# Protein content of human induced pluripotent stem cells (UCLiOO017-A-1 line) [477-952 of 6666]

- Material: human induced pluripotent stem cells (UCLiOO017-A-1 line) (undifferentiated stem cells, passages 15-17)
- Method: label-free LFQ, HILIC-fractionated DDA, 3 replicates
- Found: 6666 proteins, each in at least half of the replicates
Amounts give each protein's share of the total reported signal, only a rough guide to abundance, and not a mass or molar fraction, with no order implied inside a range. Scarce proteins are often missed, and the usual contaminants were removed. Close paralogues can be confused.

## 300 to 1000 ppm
- A0A590UK80 – Lethal(3)malignant brain tumor-like protein 1
- ABCF1 – ATP-binding cassette sub-family F member 1
- ACAT2 – Acetyl-CoA acetyltransferase, cytosolic
- ACO2 – Aconitate hydratase, mitochondrial
- ADD1 – Alpha-adducin
- ADH5 – Alcohol dehydrogenase class-3
- AFDN – Afadin
- AIFM1 – Apoptosis-inducing factor 1, mitochondrial
- ALDH7A1 – Alpha-aminoadipic semialdehyde dehydrogenase
- ALPL – Alkaline phosphatase, tissue-nonspecific isozyme
- ANKLE2 – Ankyrin repeat and LEM domain-containing protein 2
- ANP32E – Acidic leucine-rich nuclear phosphoprotein 32 family member E
- APEH – Acylamino-acid-releasing enzyme
- API5 – Apoptosis inhibitor 5
- ARHGAP1 – Rho GTPase-activating protein 1
- ARHGDIA – Rho GDP-dissociation inhibitor 1
- ARID3B – AT-rich interactive domain-containing protein 3B
- ASNS – Asparagine synthetase [glutamine-hydrolyzing]
- ATP2A2 – Sarcoplasmic/endoplasmic reticulum calcium ATPase 2
- ATP5PO – ATP synthase peripheral stalk subunit OSCP, mitochondrial
- ATXN2L – Ataxin-2-like protein
- BAZ1B – Tyrosine-protein kinase BAZ1B
- BCCIP – BRCA2 and CDKN1A-interacting protein
- BCLAF1 – Bcl-2-associated transcription factor 1
- BOP1 – Ribosome biogenesis protein BOP1
- BSG – Basigin
- BUB3 – Mitotic checkpoint protein BUB3
- CALM3/CALM2/CALM1 – Calmodulin-3
- CAPN1 – Calpain-1 catalytic subunit
- CAPZA1 – F-actin-capping protein subunit alpha-1
- CAPZA2 – F-actin-capping protein subunit alpha-2
- CBS – Cystathionine beta-synthase
- CD2AP – CD2-associated protein
- CDC37 – Hsp90 co-chaperone Cdc37
- CDK1 – Cyclin-dependent kinase 1
- CGNL1 – Cingulin-like protein 1
- CHD8 – Chromodomain-helicase-DNA-binding protein 8
- CKAP5 – Cytoskeleton-associated protein 5
- CKB – Creatine kinase B-type
- CLIC4 – Chloride intracellular channel protein 4
- CLU – Clusterin
- CLUH – Clustered mitochondria protein homolog
- CNOT1 – CCR4-NOT transcription complex subunit 1
- COPB1 – Coatomer subunit beta
- COX5A – Cytochrome c oxidase subunit 5A, mitochondrial
- CRABP1 – Cellular retinoic acid-binding protein 1
- CRMP1 – Dihydropyrimidinase-related protein 1
- CSNK2A1/CSNK2A3 – Casein kinase II subunit alpha
- CSTB – Cystatin-B
- CTNND1 – Catenin delta-1
- CTPS1 – CTP synthase 1
- CTSC – Dipeptidyl peptidase 1
- CYB5R3 – NADH-cytochrome b5 reductase 3
- CYP2S1 – Cytochrome P450 2S1
- DCTN1 – Dynactin subunit 1
- DDB1 – DNA damage-binding protein 1
- DDT/DDTL – D-dopachrome decarboxylase
- DDX1 – ATP-dependent RNA helicase DDX1
- DDX18 – ATP-dependent RNA helicase DDX18
- DDX46 – Probable ATP-dependent RNA helicase DDX46
- DEK – Protein DEK
- DHX36 – ATP-dependent DNA/RNA helicase DHX36
- DKC1 – H/ACA ribonucleoprotein complex subunit DKC1
- DPP3 – Dipeptidyl peptidase 3
- DSG2 – Desmoglein-2
- DSP – Desmoplakin
- DYNC1I2 – Cytoplasmic dynein 1 intermediate chain 2
- ECPAS – Proteasome adapter and scaffold protein ECM29
- EDF1 – Endothelial differentiation-related factor 1
- EIF2A – Eukaryotic translation initiation factor 2A
- EIF2S1 – Eukaryotic translation initiation factor 2 subunit 1
- EIF2S3/EIF2S3B – Eukaryotic translation initiation factor 2 subunit 3
- EIF3C/EIF3CL – Eukaryotic translation initiation factor 3 subunit C
- EIF3D – Eukaryotic translation initiation factor 3 subunit D
- EIF3E – Eukaryotic translation initiation factor 3 subunit E
- EIF3I – Eukaryotic translation initiation factor 3 subunit I
- EIF4G2 – Eukaryotic translation initiation factor 4 gamma 2
- ELAVL1 – ELAV-like protein 1
- EMD – Emerin
- EML4 – Echinoderm microtubule-associated protein-like 4
- ETF1 – Eukaryotic peptide chain release factor subunit 1
- EXOSC10 – Exosome complex component 10
- FADS2 – Acyl-CoA 6-desaturase
- FKBP3 – Peptidyl-prolyl cis-trans isomerase FKBP3
- FTSJ3 – pre-rRNA 2'-O-ribose RNA methyltransferase FTSJ3
- G3BP2 – Ras GTPase-activating protein-binding protein 2
- GARS1 – Glycine--tRNA ligase
- GATAD2A – Transcriptional repressor p66-alpha
- GEMIN5 – Gem-associated protein 5
- GFPT1 – Glutamine--fructose-6-phosphate aminotransferase [isomerizing] 1
- GLUD1 – Glutamate dehydrogenase 1, mitochondrial
- GMPS – GMP synthase [glutamine-hydrolyzing]
- GOLGB1 – Golgin subfamily B member 1
- GOT1 – Aspartate aminotransferase, cytoplasmic
- GPI – Glucose-6-phosphate isomerase
- GSN – Gelsolin
- GSR – Glutathione reductase, mitochondrial
- H3-7 – Histone H3-7
- HDGF – Hepatoma-derived growth factor
- HNRNPF – Heterogeneous nuclear ribonucleoprotein F
- HNRNPUL1 – Heterogeneous nuclear ribonucleoprotein U-like protein 1
- HNRNPUL2 – Heterogeneous nuclear ribonucleoprotein U-like protein 2
- HSD17B12 – Very-long-chain 3-oxoacyl-CoA reductase
- HSPA1B/HSPA1A – Heat shock 70 kDa protein 1B
- HSPG2 – Basement membrane-specific heparan sulfate proteoglycan core protein
- IDE – Insulin-degrading enzyme
- IFITM3 – Interferon-induced transmembrane protein 3
- IGF2BP2 – Insulin-like growth factor 2 mRNA-binding protein 2
- IQGAP2 – Ras GTPase-activating-like protein IQGAP2
- ITGA6 – Integrin alpha-6
- KDM3B – Lysine-specific demethylase 3B
- KHDRBS1 – KH domain-containing, RNA-binding, signal transduction-associated protein 1
- LAMA1 – Laminin subunit alpha-1
- LAP3 – Cytosol aminopeptidase
- LASP1 – LIM and SH3 domain protein 1
- LIG3 – DNA ligase 3
- LMNA – Prelamin-A/C
- LONP1 – Lon protease homolog, mitochondrial
- LRBA – Lipopolysaccharide-responsive and beige-like anchor protein
- LRP1 – Prolow-density lipoprotein receptor-related protein 1
- LRRC47 – Leucine-rich repeat-containing protein 47
- LRRC59 – Leucine-rich repeat-containing protein 59
- LSM14B – Protein LSM14 homolog B
- LUZP1 – Leucine zipper protein 1
- LYAR – Cell growth-regulating nucleolar protein
- MARCKSL1 – MARCKS-related protein
- MAT2A – S-adenosylmethionine synthase isoform type-2
- METAP2 – Methionine aminopeptidase 2
- MFGE8 – Lactadherin
- MID1IP1 – Mid1-interacting protein 1
- MTREX – Exosome RNA helicase MTR4
- NAA15 – N-alpha-acetyltransferase 15, NatA auxiliary subunit
- NAP1L4 – Nucleosome assembly protein 1-like 4
- NCAPD2 – Condensin complex subunit 1
- NDUFS1 – NADH-ubiquinone oxidoreductase 75 kDa subunit, mitochondrial
- NLN – Neurolysin, mitochondrial
- NOLC1 – Nucleolar and coiled-body phosphoprotein 1
- NONO – Non-POU domain-containing octamer-binding protein
- NOP2 – 28S rRNA (cytosine(4447)-C(5))-methyltransferase
- NOP53 – Ribosome biogenesis protein NOP53
- NOP56 – Nucleolar protein 56
- NOP58 – Nucleolar protein 58
- NSFL1C – NSFL1 cofactor p47
- NT5DC1 – 5'-nucleotidase domain-containing protein 1
- NUP133 – Nuclear pore complex protein Nup133
- NUP153 – Nuclear pore complex protein Nup153
- NUP155 – Nuclear pore complex protein Nup155
- NUP214 – Nuclear pore complex protein Nup214
- NUP98 – Nuclear pore complex protein Nup98-Nup96
- OAT – Ornithine aminotransferase, mitochondrial
- OCIAD1 – OCIA domain-containing protein 1
- OLA1 – Obg-like ATPase 1
- OTUB1 – Ubiquitin thioesterase OTUB1
- PAFAH1B1 – Platelet-activating factor acetylhydrolase IB subunit beta
- PFKP – ATP-dependent 6-phosphofructokinase, platelet type
- PGAM5 – Serine/threonine-protein phosphatase PGAM5, mitochondrial
- PGRMC1 – Membrane-associated progesterone receptor component 1
- PLIN3 – Perilipin-3
- PNN – Pinin
- PODXL – Podocalyxin
- POLR2A – DNA-directed RNA polymerase II subunit RPB1
- POR – NADPH--cytochrome P450 reductase
- PPM1G – Protein phosphatase 1G
- PPP1CA – Serine/threonine-protein phosphatase PP1-alpha catalytic subunit
- PPP2R2A – Serine/threonine-protein phosphatase 2A 55 kDa regulatory subunit B alpha isoform
- PRMT1 – Protein arginine N-methyltransferase 1
- PRMT5 – Protein arginine N-methyltransferase 5
- PRPF19 – Pre-mRNA-processing factor 19
- PSMA1 – Proteasome subunit alpha type-1
- PSMA2 – Proteasome subunit alpha type-2
- PSMA6 – Proteasome subunit alpha type-6
- PSMB1 – Proteasome subunit beta type-1
- PSMB7 – Proteasome subunit beta type-7
- PSMC1 – 26S proteasome regulatory subunit 4
- PSMC5 – 26S proteasome regulatory subunit 8
- PSMD3 – 26S proteasome non-ATPase regulatory subunit 3
- PUF60 – Poly(U)-binding-splicing factor PUF60
- PUS7 – Pseudouridylate synthase 7 homolog
- PWP1 – Periodic tryptophan protein 1 homolog
- PYCR1 – Pyrroline-5-carboxylate reductase 1, mitochondrial
- QARS1 – Glutamine--tRNA ligase
- RAB7A – Ras-related protein Rab-7a
- RANGAP1 – Ran GTPase-activating protein 1
- RBM4 – RNA-binding protein 4
- RBPMS – RNA-binding protein with multiple splicing
- RPA1 – Replication protein A 70 kDa DNA-binding subunit
- RPL10A – Large ribosomal subunit protein uL1
- RPL26 – Large ribosomal subunit protein uL24
- RPL27A – Large ribosomal subunit protein uL15
- RPL31 – Large ribosomal subunit protein eL31
- RPL34 – Large ribosomal subunit protein eL34
- RPL8 – Large ribosomal subunit protein uL2
- RPS27 – Small ribosomal subunit protein eS27
- RPS6 – Small ribosomal subunit protein eS6
- RSL1D1 – Ribosomal L1 domain-containing protein 1
- RTCB – RNA-splicing ligase RtcB homolog
- SEPTIN2 – Septin-2
- SF1 – Splicing factor 1
- SHMT2 – Serine hydroxymethyltransferase, mitochondrial
- SLC25A5 – ADP/ATP translocase 2
- SLC2A1 – Solute carrier family 2, facilitated glucose transporter member 1
- SMAD2 – Mothers against decapentaplegic homolog 2
- SMARCA4 – SWI/SNF-related matrix-associated actin-dependent regulator of chromatin subfamily A member 4
- SMC4 – Structural maintenance of chromosomes protein 4
- SON – Protein SON
- SRP14 – Signal recognition particle 14 kDa protein
- SRRT – Serrate RNA effector molecule homolog
- SRSF5 – Serine/arginine-rich splicing factor 5
- SRSF7 – Serine/arginine-rich splicing factor 7
- SSBP1 – Single-stranded DNA-binding protein, mitochondrial
- SUB1 – Activated RNA polymerase II transcriptional coactivator p15
- SUPT6H – Transcription elongation factor SPT6
- TAF15 – TATA-binding protein-associated factor 2N
- TALDO1 – Transaldolase
- TBCA – Tubulin-specific chaperone A
- TBCD – Tubulin-specific chaperone D
- TCERG1 – Transcription elongation regulator 1
- TCOF1 – Treacle protein
- TFRC – Transferrin receptor protein 1
- TJP2 – Tight junction protein 2
- TMOD3 – Tropomodulin-3
- TOP2B – DNA topoisomerase 2-beta
- TPX2 – Targeting protein for Xklp2
- TRAP1 – Heat shock protein 75 kDa, mitochondrial
- TRIM71 – E3 ubiquitin-protein ligase TRIM71
- TRIP6 – Thyroid receptor-interacting protein 6
- TSN – Translin
- TTLL12 – Tubulin--tyrosine ligase-like protein 12
- TXLNG – Gamma-taxilin
- TXNRD1 – Thioredoxin reductase 1, cytoplasmic
- UBA2 – SUMO-activating enzyme subunit 2
- UBAP2 – Ubiquitin-associated protein 2
- UBE2I – SUMO-conjugating enzyme UBC9
- UBE2K – Ubiquitin-conjugating enzyme E2 K
- UBE2L3 – Ubiquitin-conjugating enzyme E2 L3
- UBE2N/UBE2NL – Ubiquitin-conjugating enzyme E2 N
- UBQLN1 – Ubiquilin-1
- UBR5 – E3 ubiquitin-protein ligase UBR5
- UBTF – Nucleolar transcription factor 1
- UGGT1 – UDP-glucose:glycoprotein glucosyltransferase 1
- UQCRC2 – Cytochrome b-c1 complex subunit 2, mitochondrial
- USP10 – Ubiquitin carboxyl-terminal hydrolase 10
- UTRN – Utrophin
- VASP – Vasodilator-stimulated phosphoprotein
- VIM – Vimentin
- WARS1 – Tryptophan--tRNA ligase, cytoplasmic
- WDHD1 – WD repeat and HMG-box DNA-binding protein 1
- WDR77 – Methylosome protein WDR77
- XRN2 – 5'-3' exoribonuclease 2
- YBX1 – Y-box-binding protein 1
- YLPM1 – YLP motif-containing protein 1
- YWHAG – 14-3-3 protein gamma
- ZNF462 – Zinc finger protein 462
- ZNF638 – Zinc finger protein 638
- ZYX – Zyxin

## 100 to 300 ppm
- ACAA2 – 3-ketoacyl-CoA thiolase, mitochondrial
- ACO1 – Cytoplasmic aconitate hydratase
- ACSL3 – Fatty acid CoA ligase Acsl3
- ACSL4 – Long-chain-fatty-acid--CoA ligase 4
- ACTL6A – Actin-like protein 6A
- ADNP – Activity-dependent neuroprotector homeobox protein
- AGPS – Alkyldihydroxyacetonephosphate synthase, peroxisomal
- AIMP1 – Aminoacyl tRNA synthase complex-interacting multifunctional protein 1
- ALDH1B1 – Aldehyde dehydrogenase X, mitochondrial
- ALDOC – Fructose-bisphosphate aldolase C
- ANKRD17 – Ankyrin repeat domain-containing protein 17
- APMAP – Adipocyte plasma membrane-associated protein
- ARCN1 – Coatomer subunit delta
- ARFIP1 – Arfaptin-1
- ARID1A – AT-rich interactive domain-containing protein 1A
- ARL3 – ADP-ribosylation factor-like protein 3
- ATAD3A – ATPase family AAA domain-containing protein 3A
- ATP5PD – ATP synthase peripheral stalk subunit d, mitochondrial
- ATP5PF – ATP synthase peripheral stalk subunit F6, mitochondrial
- BAG6 – Large proline-rich protein BAG6
- BIRC6 – Dual E2 ubiquitin-conjugating enzyme/E3 ubiquitin-protein ligase BIRC6
- BPTF – Nucleosome-remodeling factor subunit BPTF
- BRD3 – Bromodomain-containing protein 3
- CAP1 – Adenylyl cyclase-associated protein 1
- CARS1 – Cysteine--tRNA ligase, cytoplasmic
- CBX5 – Chromobox protein homolog 5
- CCAR1 – Cell division cycle and apoptosis regulator protein 1
- CCDC6 – Coiled-coil domain-containing protein 6
- CDH3 – Cadherin-3
- CHD1 – Chromodomain-helicase-DNA-binding protein 1
- CHORDC1 – Cysteine and histidine-rich domain-containing protein 1
- CLDN6 – Claudin-6
- CLINT1 – Clathrin interactor 1
- COL18A1 – Collagen alpha-1(XVIII) chain
- COPE – Coatomer subunit epsilon
- COPS3 – COP9 signalosome complex subunit 3
- COPS4 – COP9 signalosome complex subunit 4
- CPSF2 – Cleavage and polyadenylation specificity factor subunit 2
- CPSF6 – Cleavage and polyadenylation specificity factor subunit 6
- CROCC – Rootletin
- CSNK2A2 – Casein kinase II subunit alpha'
- CSNK2B – Casein kinase II subunit beta
- CTBP2 – C-terminal-binding protein 2
- CTNNB1 – Catenin beta-1
- CUL1 – Cullin-1
- CYB5A – Cytochrome b5
- DCTN2 – Dynactin subunit 2
- DDX19A – ATP-dependent RNA helicase DDX19A
- DHX29 – ATP-dependent RNA helicase DHX29
- DHX30 – ATP-dependent RNA helicase DHX30
- DIAPH1 – Protein diaphanous homolog 1
- DIDO1 – Death-inducer obliterator 1
- DLST – Dihydrolipoyllysine-residue succinyltransferase component of 2-oxoglutarate dehydrogenase complex, mitochondrial
- DNAJB11 – DnaJ homolog subfamily B member 11
- DNAJC8 – DnaJ homolog subfamily C member 8
- DNM1L – Dynamin-1-like protein
- DNM2 – Dynamin-2
- DRG1 – Developmentally-regulated GTP-binding protein 1
- DYNC1LI1 – Cytoplasmic dynein 1 light intermediate chain 1
- EBNA1BP2 – Probable rRNA-processing protein EBP2
- ECHS1 – Enoyl-CoA hydratase, mitochondrial
- EIF3H – Eukaryotic translation initiation factor 3 subunit H
- EIF4A2 – Eukaryotic initiation factor 4A-II
- EIF4H – Eukaryotic translation initiation factor 4H
- EMC1 – ER membrane protein complex subunit 1
- EPHX1 – Epoxide hydrolase 1
- F11R – Junctional adhesion molecule A
- FDPS – Farnesyl pyrophosphate synthase
- FERMT2 – Fermitin family homolog 2
- FN1 – Fibronectin
- FNBP1L – Formin-binding protein 1-like
- FRAS1 – Extracellular matrix organizing protein FRAS1
- GALNT7 – N-acetylgalactosaminyltransferase 7
- GIGYF2 – GRB10-interacting GYF protein 2
- GJA1 – Gap junction alpha-1 protein
- GLDC – Glycine dehydrogenase (decarboxylating), mitochondrial
- GMFB – Glia maturation factor beta
- GTF2F2 – General transcription factor IIF subunit 2
- HADHA – Trifunctional enzyme subunit alpha, mitochondrial
- HDAC2 – Histone deacetylase 2
- HELLS – Lymphoid-specific helicase
- HEXB – Beta-hexosaminidase subunit beta
- HNRNPH3 – Heterogeneous nuclear ribonucleoprotein H3
- HTATSF1 – 17S U2 SnRNP complex component HTATSF1
- ITGB1 – Integrin beta-1
- ITPA – Inosine triphosphate pyrophosphatase
- JMJD1C – Probable JmjC domain-containing histone demethylation protein 2C
- KDM1A – Lysine-specific histone demethylase 1A
- KIF11 – Kinesin-like protein KIF11
- KIF1A – Kinesin-like protein KIF1A
- KIF2C – Kinesin-like protein KIF2C
- KIF5B – Kinesin-1 heavy chain
- KNOP1 – Lysine-rich nucleolar protein 1
- LAMTOR1 – Ragulator complex protein LAMTOR1
- LPP – Lipoma-preferred partner
- LSM14A – Protein LSM14 homolog A
- MAP1S – Microtubule-associated protein 1S
- MLEC – Malectin
- MOV10 – Helicase MOV-10
- MRPL13 – Large ribosomal subunit protein uL13m
- MTHFD1L – Monofunctional C1-tetrahydrofolate synthase, mitochondrial
- MTHFD2 – Bifunctional methylenetetrahydrofolate dehydrogenase/cyclohydrolase, mitochondrial
- MYO1B – Unconventional myosin-Ib
- NAA50 – N-alpha-acetyltransferase 50
- NEDD8-MDP1 – Magnesium-dependent phosphatase 1
- NIPSNAP1 – Protein NipSnap homolog 1
- NRDC – Nardilysin
- NUCB1 – Nucleobindin-1
- NUDCD1 – NudC domain-containing protein 1
- NUDT21 – Cleavage and polyadenylation specificity factor subunit 5
- NUP205 – Nuclear pore complex protein Nup205
- NUP50 – Nuclear pore complex protein Nup50
- OPA1 – Dynamin-like GTPase OPA1, mitochondrial
- PABPC4 – Polyadenylate-binding protein 4
- PAPSS1 – Bifunctional 3'-phosphoadenosine 5'-phosphosulfate synthase 1
- PBRM1 – Protein polybromo-1
- PCK2 – Phosphoenolpyruvate carboxykinase [GTP], mitochondrial
- PCNP – PEST proteolytic signal-containing nuclear protein
- PDLIM5 – PDZ and LIM domain protein 5
- PDXDC1 – Pyridoxal-dependent decarboxylase domain-containing protein 1
- PEA15 – Astrocytic phosphoprotein PEA-15
- PFKL – ATP-dependent 6-phosphofructokinase, liver type
- PFKM – ATP-dependent 6-phosphofructokinase, muscle type
- PITPNB – Phosphatidylinositol transfer protein beta isoform
- PLCB3 – 1-phosphatidylinositol 4,5-bisphosphate phosphodiesterase beta-3
- PLCG1 – 1-phosphatidylinositol 4,5-bisphosphate phosphodiesterase gamma-1
- PLRG1 – Pleiotropic regulator 1
- PNP – Purine nucleoside phosphorylase
- POLA1 – DNA polymerase alpha catalytic subunit
- POLR2B – DNA-directed RNA polymerase II subunit RPB2
- POU2F1 – POU domain, class 2, transcription factor 1
- PPAT – Amidophosphoribosyltransferase
- PPP6R3 – Serine/threonine-protein phosphatase 6 regulatory subunit 3
- PRDX5 – Peroxiredoxin-5, mitochondrial
- PREP – Prolyl endopeptidase
- PRPF40A – Pre-mRNA-processing factor 40 homolog A
- PSAP – Prosaposin
- PSMC3 – 26S proteasome regulatory subunit 6A
- PSMD13 – 26S proteasome non-ATPase regulatory subunit 13
- PSMD6 – 26S proteasome non-ATPase regulatory subunit 6
- PSME3 – Proteasome activator complex subunit 3
- PSPC1 – Paraspeckle component 1
- PTBP2 – Polypyrimidine tract-binding protein 2
- PTK7 – Inactive tyrosine-protein kinase 7
- PTPN13 – Tyrosine-protein phosphatase non-receptor type 13
- PXDN – Peroxidasin homolog
- PYM1 – Partner of Y14 and mago
- QSER1 – Glutamine and serine-rich protein 1
- RAB1A – Ras-related protein Rab-1A
- RBM15 – RNA-binding protein 15
- RBM25 – RNA-binding protein 25
- RBM39 – RNA-binding protein 39
- RBPMS2 – RNA-binding protein with multiple splicing 2
- RFC5 – Replication factor C subunit 5
- RPA3 – Replication protein A 14 kDa subunit
- RPL13A – Large ribosomal subunit protein uL13
- RPL14 – Large ribosomal subunit protein eL14
- RPL38 – Large ribosomal subunit protein eL38
- RPL9 – Large ribosomal subunit protein uL6
- RPS15A – Small ribosomal subunit protein uS8
- RPS23 – Small ribosomal subunit protein uS12
- RPS28 – Small ribosomal subunit protein eS28
- RRP1B – Ribosomal RNA processing protein 1 homolog B
- RTN4 – Reticulon-4
- RTRAF – RNA transcription, translation and transport factor protein
- SARS1 – Serine--tRNA ligase, cytoplasmic
- SART1 – U4/U6.U5 tri-snRNP-associated protein 1
- SEC23IP – SEC23-interacting protein
- SEC63 – Translocation protein SEC63 homolog
- SELENOH – Selenoprotein H
- SEPTIN7 – Septin-7
- SH3PXD2B – SH3 and PX domain-containing protein 2B
- SKP1 – S-phase kinase-associated protein 1
- SLTM – SAFB-like transcription modulator
- SMCHD1 – Structural maintenance of chromosomes flexible hinge domain-containing protein 1
- SMNDC1 – Survival of motor neuron-related-splicing factor 30
- SMS – Spermine synthase
- SMU1 – WD40 repeat-containing protein SMU1
- SNRNP40 – U5 small nuclear ribonucleoprotein 40 kDa protein
- SNRNP70 – U1 small nuclear ribonucleoprotein 70 kDa
- SNRPA – U1 small nuclear ribonucleoprotein A
- SNU13 – NHP2-like protein 1
- SNW1 – SNW domain-containing protein 1
- SPART – Spartin
- SRPK1 – SRSF protein kinase 1
- SRSF10 – Serine/arginine-rich splicing factor 10
- SRSF9 – Serine/arginine-rich splicing factor 9
- STAT1 – Signal transducer and activator of transcription 1-alpha/beta
- STAU1 – Double-stranded RNA-binding protein Staufen homolog 1
- STK26 – Serine/threonine-protein kinase 26
- STOML2 – Stomatin-like protein 2, mitochondrial
- SUPT5H – Transcription elongation factor SPT5
- SYAP1 – Synapse-associated protein 1
- SYNE2 – Nesprin-2
- TBL3 – Transducin beta-like protein 3
- THY1 – Thy-1 membrane glycoprotein
- TIAL1 – Nucleolysin TIAR
- TP53BP1 – TP53-binding protein 1
- TPD52L2 – Tumor protein D54
- TPM2 – Tropomyosin beta chain
- TTK – Dual specificity protein kinase TTK
- U2SURP – U2 snRNP-associated SURP motif-containing protein
- UBE2O – (E3-independent) E2 ubiquitin-conjugating enzyme
- UBXN7 – UBX domain-containing protein 7
- UQCRC1 – Cytochrome b-c1 complex subunit 1, mitochondrial
- UQCRFS1/UQCRFS1P1 – Cytochrome b-c1 complex subunit Rieske, mitochondrial
- USP14 – Ubiquitin carboxyl-terminal hydrolase 14
- USP39 – Ubiquitin carboxyl-terminal hydrolase 39
- UTP14A – U3 small nucleolar RNA-associated protein 14 homolog A
- UTP20 – Small subunit processome component 20 homolog
- VAT1 – Synaptic vesicle membrane protein VAT-1 homolog
- VPS35 – Vacuolar protein sorting-associated protein 35
- VRTN – Vertnin
- WDR12 – Ribosome biogenesis protein WDR12
- WDR33 – pre-mRNA 3' end processing protein WDR33
- YAP1 – Transcriptional coactivator YAP1
- YTHDF2 – YTH domain-containing family protein 2
- ZC3H14 – Zinc finger CCCH domain-containing protein 14
- ZC3H15 – Zinc finger CCCH domain-containing protein 15
- ZC3HAV1 – Zinc finger CCCH-type antiviral protein 1
- ZFR – Zinc finger RNA-binding protein